Homo sapiens ANP32A Acidic leucine-rich nuclear phosphoprotein 32 family member A (entries 1 to 244 of 1223)

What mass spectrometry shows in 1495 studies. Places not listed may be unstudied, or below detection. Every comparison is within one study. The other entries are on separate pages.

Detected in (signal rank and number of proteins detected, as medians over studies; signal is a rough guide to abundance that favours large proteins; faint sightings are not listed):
- leukemic stem/progenitor cells — rank 48 of 7800 (1 study)
- mobilized peripheral blood CD34+ cells — rank 57 of 8300 (1 study)
- KM12C cells — rank 63 of 6800 (1 study)
- OV81.2 cells — rank 71 of 7200 (1 study)
- stem cell-derived islets — rank 59 of 4700 (1 study)
- differentiated SH-SY5Y cells — rank 36 of 1300 (1 study)
- SupT1 cells — rank 52 of 2300 (1 study)
- KM12SM cells — rank 90 of 6700 (1 study)
- lymphoma cell lines — rank 110 of 9100 (1 study)
- hESC-derived organoids — rank 100 of 7200 (1 study)
- EBC-1 cells — rank 88 of 5000 (2 studies, 86 to 89)
- B-ALL cells — rank 56 of 1800 (1 study)
- HEL cells — rank 100 of 5500 (1 study)
- kidney organoids — rank 84 of 3800 (2 studies, 70 to 99)
- neural stem cells — rank 140 of 8400 (2 studies, 53 to 220)
- IMR-32 cells — rank 86 of 3200 (1 study)
- PSN1 cells — rank 140 of 8900 (1 study)
- Mast97 cells — rank 150 of 8700 (1 study)
- Kasumi-1 cells — rank 110 of 4500 (3 studies, 82 to 200)
- AML cells — rank 130 of 6000 (3 studies, 62 to 190)
- UT-7 cells — rank 130 of 5900 (1 study)
- differentiated neural progenitor cells — rank 130 of 5900 (1 study)
- ME-1 cells — rank 130 of 5800 (1 study)
- bone marrow — rank 110 of 3800 (2 studies, 94 to 130)
- MAST109 cells — rank 170 of 8700 (1 study)
- SQ20B cells — rank 100 of 3200 (1 study)
- thymus — rank 100 of 3100 (1 study)
- peripheral blood leukemia cells — rank 140 of 5600 (3 studies, 130 to 200)
- Jurkat cells — rank 140 of 5900 (18 studies, middle half 110 to 210)
- naive B cells — rank 110 of 3300 (2 studies, 62 to 150)
- bone marrow leukemic blasts — rank 88 of 2200 (1 study)
- HCT-15 cells — rank 150 of 5900 (2 studies, 8 to 290)
- naive T cells — rank 140 of 5400 (1 study)
- A2780 cells — rank 170 of 7300 (3 studies, 130 to 240)
- iPSC-derived midbrain progenitor cells — rank 160 of 6700 (1 study)
- metastatic pancreatic ductal adenocarcinoma tumor — rank 160 of 7000 (1 study)
- HEL92.1.7 cells — rank 150 of 5800 (1 study)
- double-positive cells — rank 150 of 5800 (1 study)
- memory T cells — rank 150 of 5500 (1 study)
- iPSC-derived dopaminergic neurons — rank 190 of 8800 (1 study)
- SK-BR-3 cells — rank 150 of 5600 (3 studies, 120 to 3200)
- CD34+ hematopoietic stem/progenitor cells — rank 170 of 7000 (1 study)
- neurons — rank 150 of 5800 (1 study)
- KG-1a cells — rank 160 of 6000 (1 study)
- MM6 cells — rank 160 of 5900 (1 study)
- RS4;11 cells — rank 160 of 5800 (1 study)
- NIH:OVCAR-3 cells — rank 150 of 4900 (1 study)
- LUHMES cells — rank 150 of 4700 (2 studies, 99 to 200)
- OCI-AML5 cells — rank 170 of 5900 (1 study)
- peripheral blood mononuclear cells — rank 170 of 5900 (5 studies, 98 to 2800)
- PLB-985 cells — rank 170 of 5900 (1 study)
- IGROV1 cells — rank 160 of 5200 (1 study)
- bone marrow plasma cells — rank 140 of 3900 (1 study)
- HD-MB03 cells — rank 150 of 4300 (2 studies, 88 to 210)
- CD34+ bone marrow cells — rank 140 of 4100 (1 study)
- KCNR cells — rank 210 of 8700 (1 study)
- WM239A cells — rank 200 of 7200 (1 study)
- cultured cancer cells — rank 210 of 8300 (1 study)
- MKL-1 cells (Homo sapiens with Merkel cell polyomavirus) — rank 150 of 3900 (1 study)
- HEK293 Flp-In cells — rank 220 of 8400 (1 study)
- SET-2 cells — rank 180 of 5900 (1 study)
- NB4 cells — rank 170 of 4900 (2 studies, 130 to 210)
- Mono-Mac-6 cells — rank 180 of 6000 (1 study)
- umbilical cord blood — rank 110 of 2200 (1 study)
- chronic lymphocytic leukemia cells — rank 150 of 3800 (3 studies, 98 to 1600)
- ML-2 cells — rank 190 of 5800 (1 study)
- HMy2.C1R cells — rank 220 of 7700 (1 study)
- differentiated neurons — rank 140 of 3200 (1 study)
- SKM-1 cells — rank 190 of 6000 (1 study)
- neural retina — rank 71 of 810 (1 study)
- frontal lobe — rank 140 of 3000 (1 study)
- PL-21 cells — rank 190 of 5700 (1 study)
- JSQ-3 cells — rank 140 of 3300 (1 study)
- BE(2)-C cells — rank 190 of 5400 (2 studies, 180 to 190)
- patient-derived glioblastoma cells — rank 160 of 4100 (1 study)
- OPM-2 cells — rank 230 of 8100 (1 study)
- neural progenitor cells — rank 160 of 4000 (6 studies, 100 to 340)
- KG-1 cells — rank 200 of 6000 (1 study)
- Ramos cells — rank 180 of 4500 (5 studies, 120 to 270)
- A431 cells — rank 210 of 6200 (4 studies, 130 to 320)
- OCI-AML2 cells — rank 190 of 5200 (2 studies, 170 to 210)
- LPS141 cells — rank 220 of 6600 (1 study)
- NCI-H2030 cells — rank 200 of 5600 (2 studies, 180 to 210)
- NT2 cells — rank 210 of 6100 (2 studies, 130 to 290)
- MV4-11 cells — rank 210 of 6300 (6 studies, 85 to 270)
- telencephalic organoids — rank 210 of 5900 (1 study)
- SK-N-BE(2) cells — rank 220 of 6600 (2 studies, 82 to 360)
- LS1034 cells — rank 240 of 7900 (1 study)
- JeKo-1 cells — rank 200 of 5500 (1 study)
- lentoid bodies — rank 260 of 8700 (1 study)
- cardiac endothelial cells — rank 250 of 8400 (1 study)
- SEM cells — rank 250 of 8100 (1 study)
- cerebral organoids — rank 220 of 6100 (7 studies, 83 to 1100)
- mature monocyte-derived dendritic cells (Homo sapiens with human herpesvirus 1) — rank 170 of 3800 (1 study)
- peripheral blood AML blasts — rank 200 of 5500 (1 study)
- MM.1S cells — rank 200 of 5400 (7 studies, 92 to 990)
- MFM223 and MDA-MB-231 cells — rank 230 of 6900 (1 study)
- OVCAR-3 cells — rank 240 of 7300 (3 studies, 210 to 450)
- peripheral blood leukocytes — rank 180 of 4100 (1 study)
- MDA-MB-436 cells — rank 120 of 1600 (1 study)
- monocyte-derived mature dendritic cells (Homo sapiens with Human alphaherpesvirus 1) — rank 180 of 3900 (1 study)
- H9 embryonic stem cells — rank 190 of 4600 (1 study)
- stem cell-derived cardiomyocyte aggregates — rank 180 of 4000 (1 study)
- brain endothelial cells — rank 260 of 8500 (1 study)
- LNCaP AI cells — rank 240 of 6700 (1 study)
- Flp-In 293 cells — rank 250 of 7700 (1 study)
- mature monocyte-derived dendritic cells (Homo sapiens with human herpesvirus 2) — rank 180 of 3800 (1 study)
- T-ALL cells — rank 200 of 4800 (2 studies, 120 to 280)
- gastric cancer cell lines — rank 250 of 7500 (1 study)
- pancreatic cancer cell lines — rank 170 of 3500 (1 study)
- T2 cells — rank 200 of 4700 (1 study)
- monocyte-derived mature dendritic cells — rank 180 of 3900 (1 study)
- RPMI-8226 cells — rank 210 of 4900 (3 studies, 140 to 330)
- EOL-1 cells — rank 230 of 5900 (1 study)
- AML blasts — rank 230 of 5800 (2 studies, 130 to 330)
- NLF cells — rank 180 of 3600 (1 study)
- QBI-293 cells — rank 260 of 7000 (1 study)
- lung endothelial cells — rank 280 of 8500 (1 study)
- THP-1 cells — rank 200 of 4400 (17 studies, middle half 170 to 300)
- NBL-S cells — rank 190 of 3900 (1 study)
- HCC1937 cells — rank 200 of 4100 (1 study)
- BEAS-2B cells — rank 160 of 2500 (3 studies, 140 to 390)
- iPSC-derived midbrain dopaminergic neurons — rank 260 of 6800 (2 studies, 210 to 300)
- SW1463 cells — rank 290 of 8600 (1 study)
- pluripotent stem cell-derived neurons — rank 200 of 4100 (1 study)
- NT2-D1 cells — rank 220 of 4800 (1 study)
- pluripotent stem cells — rank 240 of 5600 (1 study)
- OMM2.5 cells — rank 180 of 3400 (1 study)
- Merkel cell carcinoma xenograft tumor (Homo sapiens with Mus musculus) — rank 330 of 11000 (1 study)
- PeTa cells — rank 190 of 3700 (1 study)
- SK-MEL-239 cells — rank 220 of 4700 (1 study)
- Capan-2 cells — rank 190 of 3700 (2 studies, 150 to 240)
- A549 cells (Homo sapiens with Influenza B virus) — rank 230 of 5300 (1 study)
- neuroepithelial stem cells — rank 180 of 3200 (1 study)
- Huh7 xenograft tumor (Homo sapiens with Mus musculus) — rank 220 of 4400 (1 study)
- K562 cells — rank 250 of 6000 (22 studies, middle half 150 to 370)
- PANC-1 and stellate cell co-culture — rank 150 of 2200 (1 study)
- Panc-1 cells — rank 250 of 5900 (7 studies, 140 to 430)
- LP-1 cells — rank 300 of 8100 (1 study)
- HMEC-1 cells — rank 190 of 3300 (1 study)
- 293T cells (Homo sapiens with Severe acute respiratory syndrome coronavirus 2) — rank 290 of 7600 (1 study)
- KBM-7 cells — rank 290 of 7500 (1 study)
- kidney endothelial cells — rank 310 of 8500 (1 study)
- monocyte-derived mature dendritic cells (Homo sapiens with Human alphaherpesvirus 2) — rank 210 of 3900 (1 study)
- Ishikawa cells — rank 250 of 5400 (2 studies, 160 to 330)
- choroid plexus organoids — rank 270 of 6300 (1 study)
- SD-1 cells — rank 260 of 5700 (1 study)
- mature monocyte-derived dendritic cells — rank 210 of 3800 (1 study)
- HEK293T cells (Homo sapiens with Severe acute respiratory syndrome coronavirus 2) — rank 250 of 5200 (1 study)
- NALM-6 cells — rank 310 of 8100 (1 study)
- neural stem cell spheroids — rank 180 of 2600 (1 study)
- teratoma — rank 200 of 3400 (1 study)
- blood outgrowth endothelial cells — rank 320 of 8300 (1 study)
- colon cancer cells — rank 270 of 6100 (1 study)
- SK-MEL-147 cells — rank 310 of 8000 (1 study)
- H1975 cells — rank 190 of 3000 (1 study)
- liver endothelial cells — rank 320 of 8400 (1 study)
- MOLT-4 cells — rank 260 of 5600 (2 studies, 160 to 360)
- SH-SY5Y cells — rank 300 of 7100 (15 studies, middle half 190 to 410)
- LGG275 astrocytoma cells — rank 260 of 5300 (1 study)
- OCI-AML3 cells — rank 240 of 4300 (3 studies, 75 to 280)
- AMO-1 cells — rank 230 of 3900 (2 studies, 94 to 360)
- SW1990 cells — rank 300 of 7000 (1 study)
- SK-MEL-2 cells — rank 290 of 6600 (1 study)
- MOLM-13 cells — rank 250 of 4800 (4 studies, 150 to 300)
- HGEK-16 gingival keratinocytes (Homo sapiens with Aggregatibacter aphrophilus) — rank 210 of 3300 (1 study)
- HEK293T cells — rank 250 of 4700 (48 studies, middle half 160 to 360)
- iPSC-derived cardiomyocytes — rank 250 of 4600 (8 studies, middle half 89 to 430)
- ovarian tumor — rank 320 of 7300 (3 studies, 270 to 380)
- A431/CCKBR cells — rank 220 of 3500 (1 study)
- HEK293 cells — rank 260 of 4800 (50 studies, middle half 150 to 420)
- H441 cells — rank 320 of 7600 (3 studies, 220 to 450)
- endothelial colony forming cells — rank 340 of 8300 (1 study)
- SIG-M5 cells — rank 290 of 5800 (1 study)
- MKN cells — rank 180 of 2200 (1 study)
- iPSC-derived astrocytes (Homo sapiens with JC polyomavirus) — rank 330 of 7600 (1 study)
- ERα-CALUX cells — rank 260 of 4700 (1 study)
- DU145 cells — rank 300 of 6200 (2 studies, 220 to 370)
- skin-derived mast cells — rank 240 of 4100 (1 study)
- SW480 cells — rank 310 of 6700 (8 studies, middle half 160 to 420)
- U-937 cells — rank 270 of 4900 (7 studies, 93 to 600)
- mammary xenograft tumor (Homo sapiens with Mus musculus) — rank 340 of 8100 (1 study)
- 22Rv1 cells — rank 270 of 5100 (9 studies, middle half 220 to 480)
- brain organoids (Homo sapiens with Oropouche virus) — rank 280 of 5200 (1 study)
- cardiac organoids — rank 270 of 5000 (2 studies, 140 to 400)
- endometrium — rank 240 of 4000 (1 study)
- COR-L24 cells — rank 350 of 8500 (1 study)
- iPSC-derived cardiomyocyte differentiation culture — rank 250 of 4400 (1 study)
- THP-1 macrophages — rank 270 of 4800 (11 studies, middle half 190 to 360)
- stem cell-derived cerebral organoids — rank 290 of 5600 (1 study)
- epithelial cells — rank 210 of 2900 (1 study)
- DAOY cells — rank 300 of 5900 (2 studies, 200 to 400)
- CaOV3 cells — rank 280 of 5000 (1 study)
- MEG-01 cells — rank 330 of 7300 (2 studies, 280 to 380)
- HGEK-16 gingival keratinocytes — rank 220 of 3100 (1 study)
- H1944 cells — rank 200 of 2700 (1 study)
- lung adenocarcinoma cells — rank 330 of 7100 (2 studies, 260 to 400)
- OVSAHO cells — rank 280 of 5000 (1 study)
- WaGa cells (Homo sapiens with Merkel cell polyomavirus) — rank 260 of 4200 (1 study)
- CD8+ CAR-T cells — rank 320 of 6400 (1 study)
- circulating osteoprogenitor cells — rank 210 of 2900 (1 study)
- SU-DIPGXIII cells — rank 200 of 2600 (1 study)
- 293T cells — rank 290 of 5400 (2 studies, 280 to 300)
- induced regulatory T cells — rank 240 of 3500 (1 study)
- SK-N-BE(2)-C cells — rank 280 of 4700 (1 study)
- aortic endothelial cells — rank 320 of 6100 (2 studies, 220 to 410)
- neuroblastoma cells — rank 210 of 2700 (2 studies)
- iPSC-derived myoblasts — rank 310 of 5700 (1 study)
- LM3 cells — rank 300 of 5300 (1 study)
- HL-60 cells — rank 280 of 4600 (6 studies, 130 to 580)
- colorectal adenoma — rank 300 of 5200 (2 studies, 220 to 370)
- HGEK-16 gingival keratinocytes (Homo sapiens with Aggregatibacter actinomycetemcomitans) — rank 240 of 3300 (1 study)
- BeWo b30 cells — rank 270 of 4000 (1 study)
- A375 cells — rank 310 of 5500 (15 studies, middle half 270 to 550)
- low-density neutrophils — rank 240 of 3200 (1 study)
- blastocyst — rank 320 of 5800 (1 study)
- HGEK-16 gingival keratinocytes (Homo sapiens with Aggregatibacter aphrophilus with Aggregatibacter actinomycetemcomitans) — rank 250 of 3300 (1 study)
- BT-20 cells — rank 330 of 6000 (2 studies, 200 to 470)
- RD cells — rank 380 of 7700 (2 studies, 200 to 560)
- limbal epithelial stem cells — rank 280 of 4100 (1 study)
- T-REx-293 cells — rank 360 of 7100 (2 studies, 230 to 490)
- prostate tumor orthograft (Homo sapiens with Mus musculus) — rank 240 of 3000 (1 study)
- acute myeloid leukemia cells — rank 280 of 4300 (1 study)
- HepG2 cells — rank 330 of 5800 (21 studies, middle half 180 to 530)
- low-grade serous ovarian carcinoma cell lines — rank 320 of 5500 (1 study)
- HCT116 cells — rank 320 of 5400 (30 studies, middle half 260 to 530)
- Huh7 cells — rank 360 of 6500 (14 studies, middle half 280 to 530)
- vertebra — rank 330 of 5700 (1 study)
- monocytes — rank 240 of 2900 (4 studies, 130 to 590)
- CD8+ T cells — rank 220 of 2400 (4 studies, 110 to 730)
- PL45 cells — rank 220 of 2500 (1 study)
- MEL202 R625G-DEG cells — rank 400 of 7900 (1 study)
- cultured adipocytes — rank 340 of 6000 (1 study)
- cortical plate — rank 230 of 2600 (1 study)
- ES-2 cells — rank 310 of 4800 (1 study)
- SCC-25 cells — rank 260 of 3300 (1 study)
- glioma stem cells — rank 380 of 7000 (3 studies, 300 to 740)
- patient-derived tumoroids — rank 370 of 6600 (1 study)
- GSC456 glioblastoma stem cells — rank 380 of 7000 (1 study)
- VCaP cells — rank 390 of 7100 (1 study)
- microglia — rank 400 of 7200 (1 study)
- OECM-1 cells — rank 380 of 6700 (1 study)
- THP-1 cells (Homo sapiens with Semliki Forest virus) — rank 330 of 4900 (1 study)
- induced pluripotent stem cells — rank 390 of 7000 (20 studies, middle half 250 to 560)